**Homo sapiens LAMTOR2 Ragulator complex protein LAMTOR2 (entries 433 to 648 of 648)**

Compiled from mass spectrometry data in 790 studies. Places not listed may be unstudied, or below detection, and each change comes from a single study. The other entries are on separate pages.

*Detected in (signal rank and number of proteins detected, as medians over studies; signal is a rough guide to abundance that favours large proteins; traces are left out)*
  SK-BR-3 cells; #3400 of 5600 (1 study)
  MRC-5 cells (Homo sapiens with Simian adenovirus Y25 with Severe acute respiratory syndrome coronavirus 2); #3500 of 5900 (1 study)
  Caco-2 cells; #3300 of 5200 (5 studies, 1600 to 4200)
  Merkel cell carcinoma xenograft tumor (Homo sapiens with Mus musculus); #4700 of 11000 (1 study)
  colon goblet cells; #3800 of 6800 (1 study)
  MD55A3 cells; #4000 of 7700 (1 study)
  cerebral cortex; #3400 of 5500 (2 studies, 3200 to 3700)
  skeletal muscle; #3100 of 4700 (3 studies, 690 to 3200)
  U937 cells; #3900 of 7300 (1 study)
  THP-1 macrophages (Homo sapiens with Vaccinia virus); #3900 of 7200 (1 study)
  RCC4 cells; #3700 of 6300 (1 study)
  EGI-1 cells; #3500 of 5800 (1 study)
  cortical organoids; #3600 of 6100 (1 study)
  HLE-B3 cells; #3200 of 4600 (1 study)
  MAST109 cells; #4400 of 8700 (1 study)
  PL-21 cells; #3500 of 5700 (1 study)
  NCI-H1975 cells; #4200 of 7900 (1 study)
  blastocyst; #3600 of 5800 (1 study)
  OCI-Ly1 cells; #4200 of 7900 (1 study)
  A549-ACE2 cells (Homo sapiens with Severe acute respiratory syndrome-related coronavirus); #3300 of 4800 (1 study)
  low-grade serous ovarian carcinoma cell lines; #3500 of 5500 (1 study)
  SKOV3-IP1 cells; #3800 of 6300 (1 study)
  VL-17A cells; #3700 of 6100 (1 study)
  thoracic aorta; #3900 of 6800 (1 study)
  HFFF2 cells (Homo sapiens with Human betaherpesvirus 5); #3900 of 6800 (1 study)
  cultured cancer cells; #4400 of 8300 (1 study)
  Hs 578T cells; #3600 of 5600 (2 studies, 3300 to 3800)
  PNT1A cells; #3500 of 5300 (1 study)
  WM239A cells; #4100 of 7200 (1 study)
  prostate cancer cells; #4400 of 8400 (2 studies, 2700 to 6100)
  TEX cells; #4000 of 6800 (1 study)
  IGROV1 cells; #3500 of 5200 (1 study)
  HaCaT cells; #4500 of 8400 (3 studies, 800 to 5100)
  OVSAHO cells; #3500 of 5000 (1 study)
  1321N1 cells; #5100 of 11000 (1 study)
  Flp-In T-REx 293 cells; #4500 of 8300 (1 study)
  ME-1 cells; #3700 of 5800 (1 study)
  cultured adipocytes; #3800 of 6000 (1 study)
  KCNR cells; #4600 of 8700 (1 study)
  Mono-Mac-6 cells; #3900 of 6000 (1 study)
  GP2d cells; #3900 of 6200 (1 study)
  dermal microvascular endothelial cells; #4100 of 6700 (2 studies, 4000 to 4200)
  HT-1080 cells; #4500 of 8200 (3 studies, 1700 to 5100)
  SK-N-BE(2) cells (Homo sapiens with Human alphaherpesvirus 3); #3800 of 5600 (1 study)
  KBM-7 cells; #4400 of 7500 (1 study)
  SD-1 cells; #3800 of 5700 (1 study)
  iPSC-derived myoblasts; #3900 of 5700 (1 study)
  TIG-3 cells; #4200 of 6700 (1 study)
  SW1990 cells; #4300 of 7000 (1 study)
  SIG-M5 cells; #4000 of 5800 (1 study)
  SKM-1 cells; #4100 of 6000 (1 study)
  ovarian clear cell carcinoma cells; #4100 of 6100 (1 study)
  Calu-3 cells (Homo sapiens with Severe acute respiratory syndrome coronavirus 2); #4600 of 7400 (3 studies, 3600 to 5300)
  transplanted colon organoids; #4400 of 6700 (1 study)
  LM2 cells; #4600 of 7400 (1 study)
  OCI-AML3 cells; #4200 of 6000 (1 study)
  U1 cells (Homo sapiens with Human immunodeficiency virus 1); #4400 of 6400 (1 study)
  pancreas; #4400 of 6300 (2 studies, 4300 to 4400)
  lymphoma cell lines; #5300 of 9100 (1 study)
  hippocampal graft (Homo sapiens with Mus musculus); #4800 of 7600 (1 study)
  Hep3B2.1-7 cells; #4500 of 6600 (1 study)
  SNU-C5 cells; #5000 of 8000 (1 study)
  SK-MEL-28 cells; #5900 of 11000 (1 study)
  SNU-C5 cells (Homo sapiens with Escherichia coli); #5400 of 9100 (1 study)
  colon organoids; #4900 of 7400 (1 study)
  embryoid bodies; #5000 of 7200 (1 study)
  BT-20 cells; #5300 of 8100 (1 study)
  mammary xenograft tumor (Homo sapiens with Mus musculus); #5400 of 8300 (1 study)

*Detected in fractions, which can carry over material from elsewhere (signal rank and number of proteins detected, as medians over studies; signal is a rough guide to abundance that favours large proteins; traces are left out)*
  K562 cells, lysosomes; #69 of 3700 (1 study)
  NB-EBC1 cells, plasma membrane; #84 of 5000 (1 study)
  K562 cells, mitochondria insoluble fraction; #80 of 2700 (1 study)
  HEK293T cells, lysosomes; #89 of 2700 (1 study)
  SH-SY5Y cells, plasma membrane; #160 of 4600 (1 study)
  IMR-5 cells, plasma membrane; #180 of 4500 (1 study)
  NBL-S cells, plasma membrane; #210 of 4800 (1 study)
  NLF cells, plasma membrane; #200 of 4300 (1 study)
  NGP cells, plasma membrane; #260 of 5500 (1 study)
  SK-N-AS cells, plasma membrane; #260 of 4400 (1 study)
  SK-N-BE(2)-C cells, plasma membrane; #290 of 4900 (1 study)
  A549 cells, late endosomes (Homo sapiens with Influenza A virus); #380 of 7200 (1 study)
  neuroblastoma xenograft, plasma membrane; #340 of 4300 (1 study)
  K562 cells, lysosomal insoluble fraction; #320 of 3600 (1 study)
  ARPE-19 cells, late endosomes; #280 of 2400 (1 study)
  U2OS cells, mitochondrial membranes; #490 of 3600 (1 study)
  Kelly cells, plasma membrane; #480 of 3400 (1 study)
  P493-6 cells, membranes; #490 of 2700 (1 study)
  ARPE-19 cells, early endosomes; #480 of 2600 (1 study)
  engineered vascular tissue, soluble extract; #920 of 8100 (1 study)
  HEK293T cells, mitochondria; #540 of 2800 (1 study)
  HCT116 cells, membranes; #750 of 3800 (1 study)
  engineered vascular tissue, ECM-enriched extract (guanidine); #1200 of 7800 (1 study)
  HAP1 cells, mitochondria; #740 of 2700 (1 study)
  foreskin fibroblasts, nucleus; #960 of 4500 (1 study)
  IMR-90 cells, soluble fraction; #1200 of 7100 (1 study)
  iPSC-derived astrocytes, extracellular vesicles; #1000 of 3600 (1 study)
  iPSC-derived astrocytes, extracellular vesicles (Homo sapiens with JC polyomavirus); #1000 of 3600 (1 study)
  A549 cells, early endosomes (Homo sapiens with Influenza A virus); #1600 of 7400 (1 study)
  fibroblasts, organelles; #1600 of 6700 (1 study)
  IMR-90 cells, insoluble fraction; #1800 of 7300 (1 study)
  fibroblasts, organelles (Homo sapiens with Murine respirovirus); #1700 of 6700 (1 study)

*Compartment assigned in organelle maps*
  cytoplasm (UniProt gives late endosome membrane and lysosome); MRC-5 cells, fibroblasts
  lysosome; U2OS cells, iNeurons, A549 cells
  Golgi apparatus, including endosome and lysosome; HCC827 cells, MCF7 cells, NCI-H322 cells, U251 cells

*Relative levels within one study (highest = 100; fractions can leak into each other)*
  hCMEC/D3 cells plasma membrane 100, hCMEC/D3 cells crude membranes 61, HBMEC/ciB cells plasma membrane 34, HBMEC/ciB cells crude membranes 31
  COG-LL-394h cells 100, COG-LL-355h cells 83, TALL-104 cells 80, Kasumi-10 cells 79, down to MOLT-17 cells 42
  foreskin fibroblasts 100, 2102Ep cells 30, embryonic stem cells 27
  HPAC cells 100, AsPC-1 cells 44, MIA PaCa-2 cells 40, PANC-1 cells 26, down to Panc 10.05 cells 5
  astrocytes 100, GIN8 cells 60, GIN28 cells 45, GIN31 cells 35
  fractions of HEK293T cells: microsomes 100, REEP5-positive ER membrane vesicles 50, whole 39
  fractions of HEK293T cells: SEC61b-positive ER membrane vesicles 100, microsomes 98, whole 42
  fractions of MDA-MB-231 cells: small extracellular vesicles 100, large extracellular vesicles 84, blebbisomes 65, motile vesicles 44

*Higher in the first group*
  6 Gy irradiation (48 h) vs untreated, in PBRM1 knockout cells [human 1BR3-hTERT immortalized fibroblasts]: 1.4x (n=2)
  TWS119 (7 µmol/L) vs DMSO [chronically stimulated human primary CD8+ T cells expanded in culture]: 1.6x (n=3)
  1% O2 vs 20% O2 for 7 days [primary human coronary artery endothelial cells cultured for 7 days]: 1.8x (n=5)
  cortical organoids (IDMA medium) vs undifferentiated iPSCs [10-week cortical organoids differentiated from human induced pluripotent stem cells vs human induced pluripotent stem cells (UCLiOO017-A-1 line)]: quantified only in IDMA organoid (n=3)
  cortical organoids (BrainPhys medium) vs undifferentiated iPSCs [10-week cortical organoids differentiated from human induced pluripotent stem cells vs human induced pluripotent stem cells (UCLiOO017-A-1 line)]: quantified only in BrainPhys organoid (n=3)
  embryoid body differentiation vs undifferentiated stem cells [embryoid bodies differentiated from human HS980 embryonic stem cells vs human HS980 embryonic stem cells]: 1.5x (n=3)
  5 µM FRB44 vs untreated [patient-derived GNS166 glioma stem cells cultured as adherent neural stem cell cultures]: 1.7x (n=4)
  hypoxia (1% O2, 1 week) vs normoxia (21% O2) [human HEK293 wild-type cells]: 1.8x (n=3)
  doxycycline-induced SPG7 E409Q vs uninduced (DMSO) [human HEK cells with inducible His-tagged SPG7]: 1.6x (n=5)
  OX40L overexpression vs wild type [human HEK293T cells]: quantified only in OX40L cells (n=4)
  day 12 of hepatogenic differentiation vs day 0 undifferentiated [human induced pluripotent stem cells undergoing hepatogenic differentiation]: 1.6x (n=4)
  narciclasine (24 h) vs DMSO [human HMC3 microglial cells]: 1.7x (n=3)
  Torin2 (24 h) vs DMSO [human HMC3 microglial cells]: 1.8x (n=3)
  PHD2 and GSTP1 double knockout vs control [human HT29 colorectal cancer cells]: 1.6x (n=3)
  day 7 vs day 0 of differentiation [human imBMEP-A immortalized bone marrow erythroid progenitor cells]: 1.7x (n=8)
  replicative senescent vs proliferative [NP-40-insoluble fraction of human IMR90 lung fibroblasts]: 2x (n=4)
  Inflachromene (5 days) vs untreated [proliferative early-passage human IMR90 lung fibroblasts]: 2x (n=3)
  hydrogen peroxide (2 h, lysed 24 h later) vs untreated [proliferative early-passage human IMR90 lung fibroblasts]: 1.5x (n=3)
  induced hepatocytes vs iPSCs, both control [induced hepatocytes differentiated from human iPSCs in culture vs human induced pluripotent stem cells]: 1.9x (n=5)
  day 2 vs day 0 of neuronal differentiation [H9 human embryonic stem cells differentiating into induced neurons by NGN2 induction]: 1.4x (n=2)
  day 4 vs day 0 of neuronal differentiation [H9 human embryonic stem cells differentiating into induced neurons by NGN2 induction]: 1.9x (n=2)
  day 6 vs day 0 of neuronal differentiation [H9 human embryonic stem cells differentiating into induced neurons by NGN2 induction]: 1.8x (n=2)
  day 8 vs day 0 of neuronal differentiation [H9 human embryonic stem cells differentiating into induced neurons by NGN2 induction]: 1.8x (n=2); this study has 3 more such comparisons
  day 17 of differentiation vs day 0 [human induced pluripotent stem cells differentiated into keratinocytes in culture]: 1.7x (n=5)
  day 7 of differentiation vs day 0 iPSCs [human Ff-I01 iPSCs differentiated into hepatocyte-like cells in 2D culture]: 2.5x (n=3)
  day 9 of differentiation vs day 0 iPSCs [human Ff-I01 iPSCs differentiated into hepatocyte-like cells in 2D culture]: 2.3x (n=3)
  day 11 of differentiation vs day 0 iPSCs [human Ff-I01 iPSCs differentiated into hepatocyte-like cells in 2D culture]: 2.6x (n=3)
  day 13 of differentiation vs day 0 iPSCs [human Ff-I01 iPSCs differentiated into hepatocyte-like cells in 2D culture]: 3.1x (n=3); this study has 2 more such comparisons
  MYLIP knockdown vs non-targeting control [lysosomes isolated by Lyso-IP from human K562 CRISPRi cells (total lysosomal extract)]: 1.7x (n=3)
  lymphocyte-rich hepatocellular carcinoma vs adjacent normal tissue [formalin-fixed paraffin-embedded liver tissue from patients with hepatocellular carcinoma]: 1.6x (n=13)
  TGF-β1 (10 days) vs untreated [human MCF10A cells]: 1.4x (n=2)
  STARD7 shRNA knockdown vs control shRNA [human MCF7 breast cancer cells]: 1.6x (n=3)
  cisplatin-resistant vs cisplatin-sensitive [human MDA-MB-231 triple-negative breast cancer cells]: 1.8x (n=3)
  palbociclib (7 days) vs DMSO, in serum-containing medium [human MDA-MB-231 breast cancer cells]: 1.7x (n=2)
  palbociclib (7 days) vs DMSO, serum-free medium for the last 24 h [human MDA-MB-231 breast cancer cells]: 1.8x (n=3)
  formalin-fixed paraffin-embedded vs fresh frozen preservation [WHO grade I meningioma tumour tissue from patients]: 2.3x (n=8)
  E14 (1 µM, 18 h) vs DMSO [human MM.1S multiple myeloma cells]: 1.7x (n=4)
  PRLX-93936 (500 nM, 10 h) vs DMSO [human PANC-1 pancreatic cancer cells]: 1.5x (n=3)
  RMC-7977 (168 h) vs DMSO [human PANC-1 pancreatic cancer cells]: 1.9x (n=3)
  acinar cell carcinoma vs normal [formalin-fixed paraffin-embedded pancreas tissue from people]: 2.1x (n=9)
  pancreatic ductal adenocarcinoma vs normal [formalin-fixed paraffin-embedded pancreas tissue from people]: 3.7x (n=9)
  differentiation for 10 days vs undifferentiated, wild type [human SH-SY5Y neuroblastoma cells]: 2.3x (n=3)
  2 days after wounding vs 1 day after wounding [full-thickness skin biopsies from leg wounds of healthy older adults]: 1.5x (n=14)
  7 days after wounding vs 1 day after wounding [full-thickness skin biopsies from leg wounds of healthy older adults]: 1.5x (n=14)
  TNF plus cycloheximide (24 h) vs before treatment [culture supernatant of human THP-1 cells]: quantified only in 24 h (n=4)
  PMA-differentiated M0 macrophages vs undifferentiated THP-1 monocytes [PMA-differentiated human THP-1 macrophages vs human THP-1 cells]: 2.1x (n=3)
  2% DMSO vs N2B27 medium without DMSO [human naive pluripotent stem cells differentiated in 2D culture toward trophectoderm]: 1.5x
  temozolomide for 6 days vs untreated [human U251 glioblastoma cells under continuous temozolomide treatment]: 1.5x (n=5)
  temozolomide for 10 days vs untreated [human U251 glioblastoma cells under continuous temozolomide treatment]: 1.5x (n=5)
  TBXT-inhibiting DARPin D4 vs control DARPin E3_5, both with non-targeting sgRNA [human UM-Chor1 chordoma cells expressing Cas9]: 1.6x (n=3)
  100 mM ethanol for 48 h vs untreated [human VL-17A cells (HepG2 derivative overexpressing alcohol dehydrogenase and CYP2E1)]: 1.7x (n=5)

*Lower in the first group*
  adrenocortical tumour vs normal adrenal tissue [adrenal gland tissue from children]: 1.5x (n=32)
  ancestral SARS-CoV-2 (7 days) vs UV-inactivated ancestral virus [human Calu-3 lung adenocarcinoma cells]: 1.4x (n=3)
  alpha variant SARS-CoV-2 (7 days) vs not infected [human Calu-3 lung adenocarcinoma cells]: 1.3x (n=3)
  Barrett's esophagus vs normal esophagus [esophageal biopsies from humans]: 5.5x (n=5)
  LYSET knockout vs wild type [lysosomes purified from human HEK293T cells]: 2.3x (n=3)
  HNF4A DNA-binding domain deletion vs wild type, at day 16 [immature hepatocytes (day 16 of differentiation) derived from human embryonic stem cells]: 1.8x (n=4)
  25 µM mitragynine (24 h) vs DMSO vehicle [human HT-29 colorectal adenocarcinoma cells]: 1.7x (n=5)
  iPSC 201B7 vs parental dermal fibroblasts [human induced pluripotent stem cells 201B7 vs human dermal fibroblasts HDF1388 in culture]: 3.2x (n=3)
  ATP6V1E1 knockdown vs non-targeting control [lysosomes isolated by Lyso-IP from human K562 CRISPRi cells (total lysosomal extract)]: 1.8x (n=3)
  human plasma-like medium vs conventional DMEM, both in 2D culture [human MCF-7 breast cancer cells]: 1.6x (n=4)
  hydroxychloroquine vs water control [human MIA PaCa-2 pancreatic cancer cells]: quantified only in control (n=3)
  IFN-γ (24 h) vs no IFN-γ, both with PTP4A1 siRNA [human NCI-H1944 lung adenocarcinoma cells]: 1.3x (n=3)
  100 nM IMP1088 for 18 h vs DMSO [membrane proteins enriched by Triton X-114 phase separation from human P493-6 cells]: 1.7x (n=4)
  doxycycline-induced EWSR1-FLI1 knockdown vs untreated [human POE Ewing sarcoma cells with doxycycline-inducible EWSR1-FLI1 shRNA]: 1.6x (n=3)
  48 h after enzymatic dissociation vs undissociated monolayer [human induced pluripotent stem cell-derived retinal pigment epithelium monolayers]: 1.5x (n=3)
  leiomyosarcoma vs undifferentiated pleomorphic sarcoma [formalin-fixed paraffin-embedded soft tissue sarcoma tumours from patients]: 1.7x (n=10)
  postoperative leakage vs no leakage, day 1 after surgery [postoperative abdominal drain fluid from patients after pancreatic surgery]: 1.6x (n=14)

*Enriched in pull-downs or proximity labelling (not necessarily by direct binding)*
  CAR-BirA BioID vs control construct [streptavidin pull-downs from human 16HBE bronchial epithelial cells]: quantified only in CAR-BirA (n=4)
  TMEM192-HA Lyso-IP of wild type cells vs cells without HA tag [anti-HA Lyso-IP from human ARPE19 cells]: 12x (n=4)
  miniTurbo-NEDD4-1 proximity labeling vs miniTurbo alone [streptavidin pull-downs of biotinylated proteins from human T-REx Flp-In HEK293 cells expressing Flag-miniTurbo]: quantified only in NEDD4-1 bait (n=2)
  FLAG-ACAD11 pull-down vs empty vector control pull-down [anti-FLAG pull-downs from human HEK293 cells]: 3.4x (n=5)
  wild-type HA-N-MYC pull-down vs control pull-down [anti-HA pull-downs from human HEK293 cells]: 2.6x (n=2)
  SH-SZT2 pull-down (starved) vs SH-GFP pull-down [anti-Strep pull-downs from human HEK293 Flp-In T-REx cells inducibly expressing SH-tagged bait]: quantified only in SZT2 starved (n=6)
  K57A-Rlig1 pull-down vs bead control, menadione-treated cells [pull-downs with recombinant K57A-Rlig1 from lysates of human HEK293 Rlig1-knockout cells vs pull-downs with beads alone from lysates of human HEK293 Rlig1-knockout cells]: 3.7x (n=3)
  TurboID-TMEM192 vs cytosolic TurboID-NES, both after starvation and replenishment [streptavidin pull-downs of biotinylated proteins from human Flp-In T-REx 293 cells expressing TurboID fusions]: quantified only in TMEM192 replenished (n=3)
  TMEM192-3xHA vs TMEM192-2xFLAG IP, in parental cells [lysosome immunoprecipitations from human 293T cells expressing tagged TMEM192]: quantified only in PAR HA LysoIP (n=4)
  TMEM192-3xHA vs TMEM192-2xFLAG IP, in TECPR2 mutant cells [lysosome immunoprecipitations from human 293T cells expressing tagged TMEM192]: 280x (n=4)
  lysosomal APEX2 (LAMP1) vs cytosolic APEX2 (NES) [streptavidin pull-downs of APEX2-biotinylated proteins from human HEK293T cells]: 34x (n=3)
  late endosome/lysosome APEX2 (LAMTOR1) vs cytosolic APEX2 (NES) [streptavidin pull-downs of APEX2-biotinylated proteins from human HEK293T cells]: 22x (n=3)
  HA-FBXO31(ΔF-box, D334N) pull-down vs no-bait control, untreated cells [anti-HA pull-downs from FBXO31-knockout human HEK293T cells expressing HA-FBXO31(ΔF-box, D334N) vs FBXO31-knockout human HEK293T cells without HA-tagged bait, anti-HA pull-downs]: quantified only in D334N IP (n=3)
  3D spheres enriched for cancer stem cells vs adherent 2D culture [primary high-grade serous ovarian cancer cells derived from patient ascites and cultured ex vivo]: 1.8x (n=10)
  Cav-1 pull-down vs IgG isotype control pull-down [anti-Cav-1 pull-downs from human XG-21 myeloma cells vs anti-IgG isotype control pull-downs from human XG-21 myeloma cells]: quantified only in Cav-1 IP (n=5)

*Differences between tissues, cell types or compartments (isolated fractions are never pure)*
  embryonal carcinoma cells vs foreskin fibroblasts [Homo sapiens]: 3x lower (n=3)
  late vs early endosomes, infected without amphotericin B [Homo sapiens A549 cells]: 6.8x higher (n=3)
  density fraction 8 vs fraction 1 [extracellular vesicles isolated by density gradient from postmortem brain tissue of individuals with Alzheimer's disease]: 2.1x lower (n=5)
  immune-enriched vs tumor-enriched cellular neighborhood [archival FFPE triple-negative breast cancer tissue, laser-microdissected cellular neighborhoods]: 1.7x higher (n=4)
  membrane/organelle fraction vs cytosol, resting cells [Homo sapiens CD4+ T cells]: 2.1x higher (n=3)
  embryonic stem cells vs foreskin fibroblasts [Homo sapiens]: 3.6x lower (n=3)
  foreskin fibroblasts vs H9 embryonic stem cells [Homo sapiens]: 1.6x higher (n=3)
  nuclear vs cytoplasmic fraction, mock-infected [Homo sapiens foreskin fibroblasts]: 5.1x higher (n=3)
  HBMEC/ciB vs hCMEC/D3 plasma membrane [Homo sapiens plasma membrane]: 2.7x lower (n=3)
  nuclear fraction vs cytoplasmic fraction [Homo sapiens HEK293F cells]: 1.6x lower (n=4)
  microsomes vs cell lysate [human HEK293T cells expressing cleavable epitope-tagged REEP5]: 2.3x higher (n=3)
  microsomes vs cell lysate [human HEK293T cells expressing cleavable epitope-tagged SEC61b]: 2.3x higher (n=3)
  HUVECs vs iPSCs [Homo sapiens]: 1.8x lower (n=3)
  hiPS cells vs HEK293 cells, both carrying inducible KRAB-dCas9 [Homo sapiens]: 2.1x higher (n=3)
  left atrium vs left ventricle [human heart tissue biopsies from patients undergoing mitral valve surgery]: 2.2x lower (n=3)
  low-density vs normal-density neutrophils, both from G-CSF-treated donors [Homo sapiens]: 3.1x lower (n=6)
  MoVes vs small EVs [extracellular vesicles from human MDA-MB-231 breast cancer cells]: 2.1x lower (n=3)
  nucleus vs cytosol [human neural stem cells]: 1.6x lower (n=4)
  hSYN1::dTomato+ neurons vs SOX2::EGFP+ progenitors at day 40 [Homo sapiens]: 1.3x lower (n=3)
  hSYN1::dTomato+ neurons vs SOX2::EGFP+ progenitors at day 90 [Homo sapiens]: 1.4x higher (n=3)
  hSYN1::dTomato+ neurons vs SOX2::EGFP+ progenitors at day 120 [Homo sapiens]: 1.3x higher (n=3)
  SCC-25 cells vs HSC-6 cells [Homo sapiens]: 2.7x higher (n=3)